**Mus musculus WAP four-disulfide core domain protein 12 (Wfdc12)**

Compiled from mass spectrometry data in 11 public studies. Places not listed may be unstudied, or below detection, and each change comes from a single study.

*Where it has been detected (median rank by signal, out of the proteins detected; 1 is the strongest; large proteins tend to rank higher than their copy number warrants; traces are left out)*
  tear fluid: no. 24 of 1300 (2 studies, 6 to 43)
  oral lavage: no. 16 of 200 (1 study)
  saliva: no. 60 of 2700 (1 study)
  urine: no. 94 of 510 (4 studies, 82 to 730)
  sublingual gland: no. 650 of 3900 (1 study)
  paw skin: no. 1300 of 6900 (2 studies, 910 to 1700)
  submandibular gland: no. 1300 of 3900 (1 study)

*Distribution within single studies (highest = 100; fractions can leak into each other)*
  paw skin 100

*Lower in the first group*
  aged vs young, in males [tear fluid of C57BL/6 mice]: 3.5× (n=11)
  female vs male, in young mice [tear fluid of C57BL/6 mice]: 55× (n=9)
  female vs male, in aged mice [tear fluid of C57BL/6 mice]: 5.3× (n=9)